# rnj Ribonuclease J, Methanococcus maripaludis

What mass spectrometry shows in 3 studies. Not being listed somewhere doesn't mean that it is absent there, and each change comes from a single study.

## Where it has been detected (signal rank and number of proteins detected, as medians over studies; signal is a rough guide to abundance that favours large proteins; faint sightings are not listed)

- cultured cells — no. 180 of 730 (3 studies, 130 to 550)
- cultured cells (Methanococcus maripaludis with Desulfovibrio vulgaris) — no. 2100 of 3000 (1 study)

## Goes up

- HR2 coculture sample 300 vs ancestral coculture [syntrophic coculture of Methanococcus maripaludis and Desulfovibrio vulgaris]: 2.7-fold (n=5)
- HR2 coculture sample 1000 vs ancestral coculture [syntrophic coculture of Methanococcus maripaludis and Desulfovibrio vulgaris]: 1.6-fold (n=5)